**CHLRE_16g658450v5, GTPase Der in Chlamydomonas reinhardtii**

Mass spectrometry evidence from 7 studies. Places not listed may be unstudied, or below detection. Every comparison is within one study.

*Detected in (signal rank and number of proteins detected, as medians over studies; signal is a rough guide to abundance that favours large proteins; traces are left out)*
• cultured cells: #1900 of 3000 (5 studies, 1400 to 3000)

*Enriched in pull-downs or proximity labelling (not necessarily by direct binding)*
• HA-tagged uL5 pull-down (chloramphenicol) vs untagged control pull-down [anti-HA pull-downs from Chlamydomonas reinhardtii cells]: 19× (n=3)
• HA-tagged uS3 pull-down (chloramphenicol) vs wild-type untagged control pull-down [anti-HA pull-downs from Chlamydomonas reinhardtii cells]: quantified only in uS3 chloramphenicol (n=3)
• uL5c-HA pull-down vs untagged control, both after 15 min at 40 °C [anti-HA pull-downs of plastid ribosomes (uL5c-HA) from Chlamydomonas reinhardtii CC-1690 cells vs anti-HA pull-downs from Chlamydomonas reinhardtii CC-1690 cells without HA-tagged protein]: quantified only in L5-HA 15 min heat (n=3)
• uL5c-HA pull-down vs untagged control, both after 180 min at 40 °C [anti-HA pull-downs of plastid ribosomes (uL5c-HA) from Chlamydomonas reinhardtii CC-1690 cells vs anti-HA pull-downs from Chlamydomonas reinhardtii CC-1690 cells without HA-tagged protein]: quantified only in L5-HA 180 min heat (n=3)